Title: Arabidopsis thaliana bpg2 uS10c/+ double-mutant seedlings versus wild type (1 to 236 of 472)

Whole 3-day-old seedlings that lack the chloroplast ribosome biogenesis GTPase BPG2 and also carry only one functional copy of the plastid ribosomal protein gene uS10c were compared with wild type. BPG2 binds uS10c and 30S ribosomal particles in chloroplast nucleoids. Combining the two mutations further reduces the amount of uS10c protein, and the double mutants are paler than either single mutant.

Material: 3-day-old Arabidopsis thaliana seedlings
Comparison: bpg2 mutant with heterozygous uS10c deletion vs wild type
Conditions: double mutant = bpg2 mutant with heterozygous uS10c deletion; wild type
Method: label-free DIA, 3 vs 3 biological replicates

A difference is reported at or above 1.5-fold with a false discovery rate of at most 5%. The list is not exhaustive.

Of 3169 proteins tested, 164 were higher and 308 lower in “double mutant” than in “wild type”.

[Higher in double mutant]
CPK21 (Calcium-dependent protein kinase 21) [Q9ZSA2]: 32×, 3/3 agree; HPCA1 (Leucine-rich repeat receptor protein kinase HPCA1) [Q8GZ99]: 18×, 3/3 agree; KTI4 (Kunitz trypsin inhibitor 4) [Q8RXD5]: 11×, 3/3 agree; At4g16260 (Probable glucan endo-1,3-beta-glucosidase At4g16260) [Q8VZJ2]: 10×, 3/3 agree; S-ACP-DES6 (Stearoyl-[acyl-carrier-protein] 9-desaturase 6, chloroplastic) [Q84VY3]: 9.2×, 3/3 agree; At1g27030 (2-oxoadipate dioxygenase/decarboxylase) [AT1G27030]: 8.2×, 3/3 agree; At3g07570 (Cytochrome b561 and DOMON domain-containing protein At3g07570) [Q0WRW8]: 8×, 3/3 agree; At1g28580 (GDSL esterase/lipase At1g28580) [Q9FXJ2]: 7.8×, 3/3 agree; EXL2 (Protein EXORDIUM-like 2) [Q9FE06]: 7.6×, 3/3 agree; At3g19990 (Uncharacterized protein At3g19990) [AT3G19990]: 6.6×, 3/3 agree; GB210 (Nuclear pore complex protein GP210) [F4KHD8]: 6.6×, 3/3 agree; CATHB2 (Cathepsin B-like protease 2) [Q93VC9]: 6.6×, 3/3 agree; At4g24330 (At4g24330) [AT4G24330]: 6.5×, 3/3 agree; At1g65020 (At1g65020) [AT1G65020]: 6.4×, 3/3 agree; CYCLASE1 (Cyclase-like protein 1) [Q93V74]: 5.6×, 3/3 agree; PUMPKIN (Uridylate kinase PUMPKIN, chloroplastic) [Q9LSA9]: 5.4×, 3/3 agree; At5g39080 (Uncharacterized protein) [AT5G39080]: 5×, 3/3 agree.
PDC1 (Pyruvate decarboxylase 1) [O82647]: 4.6×, 3/3 agree; FTIP4 (FT-interacting protein 4) [Q9C8H3]: 3.8×, 3/3 agree; At5g65490 (Protein ecdysoneless homolog) [Q9LSM5]: 3.7×, 3/3 agree; GLP4 (Germin-like protein subfamily 2 member 1) [P94014]: 3.7×, 3/3 agree; HLB1 (Protein HLB1) [Q9FHY8]: 3.7×, 3/3 agree; At2g36290 (Alpha/beta-Hydrolases superfamily protein) [AT2G36290]: 3.6×, 3/3 agree; SCPL42 (Serine carboxypeptidase-like 42) [Q9FH05]: 3.6×, 3/3 agree; GSTF6 (Glutathione S-transferase F6) [P42760]: 3.6×, 3/3 agree; PRMT14 (Probable histone-arginine methyltransferase 1.4) [A3KPF2]: 3.6×, 3/3 agree; UGT75C1 (UDP-glycosyltransferase 75C1) [Q0WW21]: 3.6×, 3/3 agree; BSL1 (Serine/threonine-protein phosphatase BSL1) [Q8L7U5]: 3.6×, 3/3 agree; At5g39570 (Uncharacterized protein At5g39570) [Q9FKA5]: 3.5×, 3/3 agree; PAE12 (Pectin acetylesterase 12) [Q9SFF6]: 3.5×, 3/3 agree; RPL10AC (Large ribosomal subunit protein uL1x) [P59231]: 3.5×, 3/3 agree; GSTT1 (Glutathione S-transferase T1) [Q9ZRT5]: 3.4×, 3/3 agree; SEC23D (Protein transport protein SEC23 D) [Q9ZQH3]: 3.4×, 3/3 agree; PMK (Phosphomevalonate kinase, peroxisomal) [Q9C6T1]: 3.4×, 3/3 agree.
PCS1 (Glutathione gamma-glutamylcysteinyltransferase 1) [Q9S7Z3]: 3.3×, 3/3 agree; SBE3 (1,4-alpha-glucan-branching enzyme 3, chloroplastic/amyloplastic) [D2WL32]: 3.3×, 3/3 agree; At4g16800 (Probable enoyl-CoA hydratase 2, mitochondrial) [F4JML5]: 3.2×, 3/3 agree; SQS1 (Squalene synthase 1) [P53799]: 3.2×, 2/2 agree; At1g78820 (EP1-like glycoprotein 1) [Q9ZVA1]: 3.2×, 3/3 agree; At5g22020 (At5g22020) [AT5G22020]: 3.1×, 3/3 agree; PER30 (Peroxidase 30) [Q9LSY7]: 3.1×, 3/3 agree; AT3G13180.1: 3×, 3/3 agree; At1g04970 (Putative BPI/LBP family protein At1g04970) [Q9MAU5]: 3×, 2/2 agree; VHA-c2/VHA-c4 (V-type proton ATPase subunit c2) [P59228]: 3×, 3/3 agree; At1g06550 (3-hydroxyisobutyryl-CoA hydrolase-like protein 5) [Q9SHJ8]: 3×, 3/3 agree; At3g02740 (Peptidase A1 domain-containing protein) [AT3G02740]: 2.9×, 3/3 agree; At3g20790 (NAD(P)-binding Rossmann-fold superfamily protein) [AT3G20790]: 2.9×, 3/3 agree; CML20 (Probable calcium-binding protein CML20) [O82659]: 2.8×, 3/3 agree; AT5G65760.1: 2.8×, 3/3 agree; At1g22440 (Alcohol dehydrogenase-like 2) [Q9SK87]: 2.8×, 3/3 agree; PRP39-1 (Pre-mRNA-processing factor 39-1) [Q93ZR3]: 2.8×, 3/3 agree.
TGG2 (Myrosinase 2) [Q9C5C2]: 2.8×, 3/3 agree; At4g27450 ((thale cress) hypothetical protein) [AT4G27450]: 2.7×, 3/3 agree; RGTB1 (Geranylgeranyl transferase type-2 subunit beta 1) [Q84J75]: 2.6×, 3/3 agree; AT4G38350.1: 2.6×, 3/3 agree; GET3A (ATPase GET3A) [Q949M9]: 2.5×, 3/3 agree; At5g10830 ((thale cress) hypothetical protein) [AT5G10830]: 2.5×, 3/3 agree; GSTU27 (Glutathione S-transferase U27) [Q9LZG7]: 2.5×, 3/3 agree; KAT5 (3-ketoacyl-CoA thiolase 5, peroxisomal) [Q570C8]: 2.5×, 3/3 agree; CBSCBS2 (SNF1-related protein kinase regulatory subunit gamma-1-like) [Q9CAR3]: 2.5×, 3/3 agree; P4H4 (Probable prolyl 4-hydroxylase 4) [Q8LAN3]: 2.4×, 3/3 agree; PYRD (Riboflavin biosynthesis protein PYRD, chloroplastic) [Q8GWP5]: 2.4×, 3/3 agree; ACC1 (Acetyl-CoA carboxylase 1) [Q38970]: 2.4×, 3/3 agree; At1g23180 (ARM repeat superfamily protein) [AT1G23180]: 2.3×, 3/3 agree; HTH (Protein HOTHEAD) [Q9S746]: 2.3×, 3/3 agree; EIF2A (Eukaryotic translation initiation factor 2 subunit alpha) [Q9FE78]: 2.3×, 3/3 agree; ABCI20 (ABC transporter I family member 20) [Q9LZ98]: 2.3×, 3/3 agree; GSTF12 (Glutathione S-transferase F12) [Q9FE46]: 2.3×, 3/3 agree.
At3g60340 (Palmitoyl-protein thioesterase 1) [AT3G60340]: 2.3×, 3/3 agree; SSL12 (Protein STRICTOSIDINE SYNTHASE-LIKE 12) [P94111]: 2.3×, 3/3 agree; PAP10 (Purple acid phosphatase 10) [Q9SIV9]: 2.2×, 3/3 agree; BXL1 (Beta-D-xylosidase 1) [Q9FGY1]: 2.2×, 3/3 agree; At1g33590 (Leucine-rich repeat (LRR) family protein) [AT1G33590]: 2.2×, 3/3 agree; At3g12010 (C18orf8) [AT3G12010]: 2.2×, 3/3 agree; At5g66420 (AT5g66420/K1F13_7) [AT5G66420]: 2.2×, 3/3 agree; GSTU25 (Glutathione S-transferase U25) [Q9SHH7]: 2.1×, 3/3 agree; ASD1 (Alpha-L-arabinofuranosidase 1) [Q9SG80]: 2.1×, 3/3 agree; OOP (Organellar oligopeptidase A, chloroplastic/mitochondrial) [Q94AM1]: 2.1×, 3/3 agree; APS2 (ATP sulfurylase 2) [Q43870]: 2.1×, 3/3 agree; NAA25 (N-terminal acetyltransferase B complex auxiliary subunit NAA25) [F4KEY9]: 2.1×, 3/3 agree; SBT1.7 (Subtilisin-like protease SBT1.7) [O65351]: 2.1×, 3/3 agree; TK1B (Thymidine kinase b) [F4KBF5]: 2.1×, 3/3 agree; At1g18270 (Ketose-bisphosphate aldolase class-II family protein) [AT1G18270]: 2.1×, 3/3 agree; MVP1 (Inactive GDSL esterase/lipase-like protein 25) [Q7XA74]: 2.1×, 3/3 agree; PRS4 (Ribose-phosphate pyrophosphokinase 4) [Q680A5]: 2.1×, 3/3 agree.
GSTU1 (Glutathione S-transferase U1) [Q9ZW30]: 2×, 3/3 agree; BGAL10 (Beta-galactosidase 10) [Q9FN08]: 2×, 3/3 agree; 2ODDC23.1 (Homoarginine-6-hydroxylase 2-ODD-C23.1) [Q84MB6]: 2×, 3/3 agree; F3H (Naringenin,2-oxoglutarate 3-dioxygenase) [Q9S818]: 2×, 3/3 agree; NIT3 (Nitrilase 3) [P46010]: 2×, 3/3 agree; RFS6 (Probable galactinol--sucrose galactosyltransferase 6) [Q8RX87]: 2×, 3/3 agree; AAE15 (Long-chain-fatty-acid--[acyl-carrier-protein] ligase AEE15, chloroplastic) [Q8W471]: 2×, 3/3 agree; At5g63680 (Pyruvate kinase) [AT5G63680]: 2×, 3/3 agree; RPL7C (Large ribosomal subunit protein uL30x) [P60039]: 1.9×, 3/3 agree; NAA10 (N-terminal acetyltransferase A complex catalytic subunit NAA10) [Q9FKI4]: 1.9×, 3/3 agree; GRF9 (14-3-3-like protein GF14 mu) [Q96299]: 1.9×, 3/3 agree; GSH2 (Glutathione synthetase, chloroplastic) [P46416]: 1.9×, 3/3 agree; At1g11930 (Pyridoxal phosphate homeostasis protein) [AT1G11930]: 1.9×, 3/3 agree; MLP28 (MLP-like protein 28) [Q9SSK9]: 1.9×, 3/3 agree; AGAL3 (Alpha-galactosidase 3) [Q8VXZ7]: 1.9×, 3/3 agree; At1g53070 (Lectin-like protein At1g53070) [Q9LNN2]: 1.8×, 3/3 agree; ASA1 (Anthranilate synthase alpha subunit 1, chloroplastic) [P32068]: 1.8×, 3/3 agree.
AT3G52500.1: 1.8×, 3/3 agree; At5g19370 (Rhodanese-like/PpiC domain-containing protein 12, chloroplastic) [Q93WI0]: 1.8×, 3/3 agree; CITRX (Thioredoxin-like protein CITRX, chloroplastic) [Q9M7X9]: 1.8×, 3/3 agree; ASP2 (Aspartate aminotransferase, cytoplasmic isozyme 1) [P46645]: 1.8×, 3/3 agree; At2g39670 (Radical SAM superfamily protein) [AT2G39670]: 1.8×, 3/3 agree; BXL7 (Probable beta-D-xylosidase 7) [Q9SGZ5]: 1.8×, 3/3 agree; PMAT1 (Phenolic glucoside malonyltransferase 1) [Q940Z5]: 1.8×, 3/3 agree; JAL11 (Jacalin-related lectin 11) [Q5XF82]: 1.8×, 3/3 agree; GLPK (Glycerol kinase) [Q9M8L4]: 1.8×, 3/3 agree; XTH32 (Probable xyloglucan endotransglucosylase/hydrolase protein 32) [Q9SJL9]: 1.8×, 3/3 agree; At3g19920 (BTB/POZ domain protein) [AT3G19920]: 1.8×, 3/3 agree; At1g47710 (Serpin-ZX) [Q9S7T8]: 1.8×, 3/3 agree; At4g29700 (Uncharacterized protein) [AT4G29700]: 1.8×, 3/3 agree; BXL4 (Beta-D-xylosidase 4) [Q9FLG1]: 1.7×, 3/3 agree; CHI3 (Probable chalcone--flavanone isomerase 3) [Q8VZW3]: 1.7×, 3/3 agree; At5g20950 (Beta-D-glucan exohydrolase-like protein) [AT5G20950]: 1.7×, 3/3 agree.

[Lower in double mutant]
rps7-A (Small ribosomal subunit protein uS7cz/uS7cy) [P61841]: 110×, 2/2 agree; PSAE1 (Photosystem I reaction center subunit IV A, chloroplastic) [Q9S831]: 40×, 2/2 agree; PSAL (Photosystem I reaction center subunit XI, chloroplastic) [Q9SUI4]: 38×, 3/3 agree; psbE (Cytochrome b559 subunit alpha) [P56779]: 32×, 3/3 agree; psaA (Photosystem I P700 chlorophyll a apoprotein A1) [P56766]: 32×, 3/3 agree; AT1G34770.1: 28×, 2/2 agree; psaB (Photosystem I P700 chlorophyll a apoprotein A2) [P56767]: 27×, 3/3 agree; psaC (Photosystem I iron-sulfur center) [P62090]: 25×, 3/3 agree; rps2 (Small ribosomal subunit protein uS2c) [P56797]: 22×, 3/3 agree; psbD (Photosystem II D2 protein) [P56761]: 19×, 3/3 agree; PSAF (Photosystem I reaction center subunit III, chloroplastic) [Q9SHE8]: 19×, 3/3 agree; RBCS-1B (Ribulose bisphosphate carboxylase small subunit 1B, chloroplastic) [P10796]: 19×, 2/2 agree; RPS13 (Small ribosomal subunit protein uS13c) [P42732]: 19×, 3/3 agree; petB (Cytochrome b6) [P56773]: 19×, 2/2 agree; RFC1 (Replication factor C subunit 1) [Q9C587]: 17×, 2/2 agree; SCY1 (Preprotein translocase subunit SCY1, chloroplastic) [Q38885]: 17×, 3/3 agree; psbA (Photosystem II protein D1) [P83755]: 16×, 3/3 agree; PSAD2/psaD1 (Photosystem I reaction center subunit II-2, chloroplastic) [Q9SA56]: 16×, 3/3 agree; SUC1 (Sucrose transport protein SUC1) [Q39232]: 16×, 2/2 agree.
rps12-A (Small ribosomal subunit protein uS12cz/uS12cy) [P62126]: 16×, 3/3 agree; psbB (Photosystem II CP47 reaction center protein) [P56777]: 15×, 3/3 agree; psbC (Photosystem II CP43 reaction center protein) [P56778]: 15×, 3/3 agree; PSBR (Photosystem II 10 kDa polypeptide, chloroplastic) [P27202]: 15×, 3/3 agree; CAO (Chlorophyllide a oxygenase, chloroplastic) [Q9MBA1]: 13×, 2/2 agree; rps15 (Small ribosomal subunit protein uS15c) [P56805]: 13×, 3/3 agree; rbcL (Ribulose bisphosphate carboxylase large chain) [O03042]: 12×, 3/3 agree; PSBQ2 (Oxygen-evolving enhancer protein 3-2, chloroplastic) [Q41932]: 12×, 3/3 agree; atpE (ATP synthase epsilon chain, chloroplastic) [P09468]: 11×, 2/2 agree; rpoB (DNA-directed RNA polymerase subunit beta) [P50546]: 11×, 3/3 agree; RBCS-3B/RBCS-2B (Ribulose bisphosphate carboxylase small subunit 3B, chloroplastic) [P10798]: 10×, 3/3 agree; RPS9 (Small ribosomal subunit protein uS9c) [Q9XJ27]: 9.8×, 3/3 agree; RBCS-1A (Ribulose bisphosphate carboxylase small subunit 1A, chloroplastic) [P10795]: 9.7×, 3/3 agree; rpl20 (Large ribosomal subunit protein bL20c) [P56794]: 9.7×, 3/3 agree; petA (Cytochrome f) [P56771]: 9.5×, 3/3 agree; atpF (ATP synthase subunit b, chloroplastic) [P56759]: 9.2×, 3/3 agree; rps4 (Small ribosomal subunit protein uS4c) [P56799]: 8.8×, 3/3 agree; petC (Cytochrome b6-f complex iron-sulfur subunit, chloroplastic) [Q9ZR03]: 8.7×, 3/3 agree; At4g02530 (Thylakoid lumenal 16.5 kDa protein, chloroplastic) [O22773]: 7.9×, 3/3 agree.
PSBQ1 (Oxygen-evolving enhancer protein 3-1, chloroplastic) [Q9XFT3]: 7.9×, 3/3 agree; MFT (Protein MOTHER of FT and TFL1) [Q9XFK7]: 7.9×, 3/3 agree; LHCA4 (Chlorophyll a-b binding protein 4, chloroplastic) [P27521]: 7.8×, 3/3 agree; ALB3 (Inner membrane protein ALBINO3, chloroplastic) [Q8LBP4]: 7.8×, 3/3 agree; rps5 (Small ribosomal subunit protein uS5c) [P93014]: 7.7×, 3/3 agree; atpB (ATP synthase subunit beta, chloroplastic) [P19366]: 7.5×, 3/3 agree; PSBO1 (Oxygen-evolving enhancer protein 1-1, chloroplastic) [P23321]: 7.5×, 3/3 agree; rps8 (Small ribosomal subunit protein uS8c) [P56801]: 7.4×, 3/3 agree; At4g32260 (ATPase b'-subunit) [AT4G32260]: 7.3×, 3/3 agree; At2g30170 (Probable protein phosphatase 2C 26) [O64730]: 7.2×, 2/2 agree; ATPD (ATP synthase subunit delta, chloroplastic) [Q9SSS9]: 7.1×, 3/3 agree; PSBP1 (Oxygen-evolving enhancer protein 2-1, chloroplastic) [Q42029]: 7.1×, 3/3 agree; atpA (ATP synthase subunit alpha, chloroplastic) [P56757]: 7.1×, 3/3 agree; At1g52510 ((thale cress) hypothetical protein) [AT1G52510]: 7.1×, 2/2 agree; rps19 (Small ribosomal subunit protein uS19c) [P56808]: 7×, 3/3 agree; ndhS (NAD(P)H-quinone oxidoreductase subunit S, chloroplastic) [Q9T0A4]: 6.9×, 3/3 agree; RPS10 (Small ribosomal subunit protein uS10c) [Q9LK61]: 6.8×, 3/3 agree; rps11 (Small ribosomal subunit protein uS11c) [P56802]: 6.8×, 3/3 agree; At5g14910 (AT5g14910/F2G14_30) [AT5G14910]: 6.7×, 3/3 agree.
rps3 (Small ribosomal subunit protein uS3c) [P56798]: 6.7×, 3/3 agree; EMB86 (Alanine--tRNA ligase, chloroplastic/mitochondrial) [Q9FFC7]: 6.6×, 3/3 agree; RPS17 (Small ribosomal subunit protein uS17c) [P16180]: 6.6×, 3/3 agree; rps18 (Small ribosomal subunit protein bS18c) [P56807]: 6.4×, 2/2 agree; CAS (Calcium sensing receptor, chloroplastic) [Q9FN48]: 6.2×, 3/3 agree; RPS20 (Small ribosomal subunit protein bS20c) [Q9ASV6]: 6.1×, 3/3 agree; LHCA3 (Photosystem I chlorophyll a/b-binding protein 3-1, chloroplastic) [Q9SY97]: 6×, 3/3 agree; PSB28 (Photosystem II reaction center PSB28 protein, chloroplastic) [Q8W0Y8]: 5.9×, 2/2 agree; ycf4 (Photosystem I assembly protein Ycf4) [P56788]: 5.7×, 2/2 agree; RPS16-1 (Small ribosomal subunit protein bS16cy) [O65686]: 5.7×, 3/3 agree; RPS1 (Small ribosomal subunit protein bS1c) [Q93VC7]: 5.6×, 3/3 agree; At4g27700 (Rhodanese-like domain-containing protein 14, chloroplastic) [Q94A65]: 5.6×, 3/3 agree; AT3G12670.1: 5.6×, 3/3 agree; At5g48220 (indole-3-glycerol-phosphate synthase) [AT5G48220]: 5.6×, 2/2 agree; At2g26340 (Expressed protein) [AT2G26340]: 5.4×, 3/3 agree; PTAC16 (Protein PLASTID TRANSCRIPTIONALLY ACTIVE 16, chloroplastic) [Q9STF2]: 5.4×, 3/3 agree; LHCB2.2/LHCB2.1/LHCB2.4 (Chlorophyll a-b binding protein 2.2, chloroplastic) [Q9S7J7]: 5.3×, 3/3 agree; At5g47840 (Adenylate kinase 2, chloroplastic) [Q9FIJ7]: 5.2×, 3/3 agree; rpl22 (Large ribosomal subunit protein uL22c) [P56795]: 5.2×, 3/3 agree.
At5g14430 (Probable methyltransferase PMT9) [Q8VZV7]: 5.1×, 3/3 agree; LHCB3 (Chlorophyll a-b binding protein 3, chloroplastic) [Q9S7M0]: 5.1×, 3/3 agree; ABC1K8 (Protein ACTIVITY OF BC1 COMPLEX KINASE 8, chloroplastic) [Q93Y08]: 5×, 3/3 agree; AT2G34430.1: 5×, 3/3 agree; ESM1 (GDSL esterase/lipase ESM1) [Q9LJG3]: 4.9×, 3/3 agree; At2g18560 (Putative flavonol 3-O-glucosyltransferase) [AT2G18560]: 4.9×, 3/3 agree; LHCA2 (Photosystem I chlorophyll a/b-binding protein 2, chloroplastic) [Q9SYW8]: 4.9×, 3/3 agree; rpl2-A (Large ribosomal subunit protein uL2cz/uL2cy) [P56791]: 4.7×, 3/3 agree; AT1G29910.1: 4.7×, 3/3 agree; RPL17 (Large ribosomal subunit protein bL17c) [Q9M385]: 4.7×, 3/3 agree; LHCB4.2 (Chlorophyll a-b binding protein CP29.2, chloroplastic) [Q9XF88]: 4.7×, 3/3 agree; AT1G15820.1: 4.6×, 3/3 agree; SOQ1 (Protein SUPPRESSOR OF QUENCHING 1, chloroplastic) [Q8VZ10]: 4.6×, 2/2 agree; ERDJ2A (DnaJ protein ERDJ2A) [Q0WT48]: 4.6×, 3/3 agree; PORB (Protochlorophyllide reductase B, chloroplastic) [P21218]: 4.5×, 3/3 agree; G6PD1 (Glucose-6-phosphate 1-dehydrogenase 1, chloroplastic) [Q43727]: 4.5×, 3/3 agree; CYP38 (Peptidyl-prolyl cis-trans isomerase CYP38, chloroplastic) [Q9SSA5]: 4.4×, 3/3 agree; CYP28 (Peptidyl-prolyl cis-trans isomerase CYP28, chloroplastic) [O65220]: 4.4×, 3/3 agree; LHCB5 (Chlorophyll a-b binding protein CP26, chloroplastic) [Q9XF89]: 4.4×, 3/3 agree.
FTRA2 (Ferredoxin-thioredoxin reductase subunit A2, chloroplastic) [Q8LBP6]: 4.4×, 3/3 agree; rpl16 (Large ribosomal subunit protein uL16c) [P56793]: 4.3×, 3/3 agree; ATPC1 (ATP synthase gamma chain 1, chloroplastic) [Q01908]: 4.3×, 3/3 agree; CRR41 (Protein CHLORORESPIRATORY REDUCTION 41, chloroplastic) [Q9C685]: 4×, 3/3 agree; LHCA1 (Chlorophyll a-b binding protein 6, chloroplastic) [Q01667]: 4×, 3/3 agree; RPL31 (Large ribosomal subunit protein bL31c) [Q9FWS4]: 4×, 3/3 agree; TL17 (Thylakoid lumenal 17.4 kDa protein, chloroplastic) [P81760]: 3.9×, 2/2 agree; At5g47190 (Large ribosomal subunit protein bL19cy) [Q8RXX5]: 3.8×, 3/3 agree; AT5G17170.1: 3.8×, 3/3 agree; PSRP2 (Small ribosomal subunit protein cS22) [Q8VYM4]: 3.8×, 3/3 agree; DEGP1 (Protease Do-like 1, chloroplastic) [O22609]: 3.8×, 3/3 agree; NIA2 (Nitrate reductase [NADH] 2) [P11035]: 3.8×, 3/3 agree; At3g63540 (Thylakoid lumenal 19 kDa protein, chloroplastic) [P82658]: 3.7×, 3/3 agree; LHCB4.1 (Chlorophyll a-b binding protein CP29.1, chloroplastic) [Q07473]: 3.6×, 3/3 agree; HHL1 (Protein HHL1, chloroplastic) [Q8LDL0]: 3.6×, 3/3 agree; rpl14 (Large ribosomal subunit protein uL14c) [P56792]: 3.6×, 3/3 agree; PAP8 (Probable plastid-lipid-associated protein 8, chloroplastic) [Q941D3]: 3.5×, 3/3 agree; EM6 (Em-like protein GEA6) [Q02973]: 3.5×, 3/3 agree; rpl23-A (Large ribosomal subunit protein uL23cz/uL23cy) [P61845]: 3.5×, 2/2 agree.
At1g32060 (Phosphoribulokinase, chloroplastic) [P25697]: 3.4×, 3/3 agree; At2g30620 (Histone H1.2) [P26569]: 3.4×, 3/3 agree; CBSX1 (CBS domain-containing protein CBSX1, chloroplastic) [O23193]: 3.3×, 3/3 agree; LFNR2 (Ferredoxin--NADP reductase, leaf isozyme 2, chloroplastic) [Q8W493]: 3.3×, 3/3 agree.

Chloroplast-encoded proteins fall steeply, including photosystem I and II core subunits, cytochrome b6, ATP synthase epsilon, RNA polymerase subunit rpoB and several small-subunit ribosomal proteins. Some nucleus-encoded chloroplast proteins, such as RBCS-1B, chlorophyllide a oxygenase and the SCY1 translocase, are also lower. Among the proteins that rise are signalling and stress-related ones, such as CPK21 and the receptor kinase HPCA1.